PC 33:4

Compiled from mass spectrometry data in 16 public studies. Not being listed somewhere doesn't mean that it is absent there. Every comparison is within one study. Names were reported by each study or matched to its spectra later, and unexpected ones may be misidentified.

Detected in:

* blood plasma (Homo sapiens) [3 studies]
* skeletal muscle (Danio rerio) [1 study]
* fruit (Fragaria x ananassa) [1 study]
* whole body (Haemonchus contortus) [1 study]
* A375 cells (Homo sapiens) [1 study]
* MIA PaCa-2 cells (Homo sapiens) [1 study]
* blood (Homo sapiens) [1 study]
* white adipose tissue (Homo sapiens) [1 study]
* kidney (Mus musculus) [1 study]
* lung (Mus musculus) [1 study]
* mPDAC1 cells (Mus musculus) [1 study]
* pancreatic cancer cells (Mus musculus) [1 study]
* leaf (Ocimum basilicum) [1 study]
* blood plasma (Rattus norvegicus) [1 study]
* supraspinatus muscle (Rattus norvegicus) [1 study]
* distal colon (Rattus norvegicus) [1 study]
* fruit (Solanum lycopersicum) [1 study]

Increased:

* SCD inhibitor CAY10566 vs vehicle, both on low oleic acid diet [blood plasma of B16F10 melanoma-bearing C57BL/6 mice]: 1.8× (n=6)
* 12 weeks after Mycobacterium tuberculosis infection vs uninfected [lung of adult female BALB/c mice]: 1.6× (n=5)
* lipid-depleted vs lipid-replete serum, in RPMI [KrasG12D; Trp53-null mouse pancreatic ductal adenocarcinoma cells (mPDAC1) cultured in RPMI-1640]: 2.3× (n=3)
* lipid-depleted vs lipid-replete serum, in TIFM [KrasG12D; Trp53-null mouse pancreatic ductal adenocarcinoma cells (mPDAC1) cultured in TIFM]: 3× (n=3)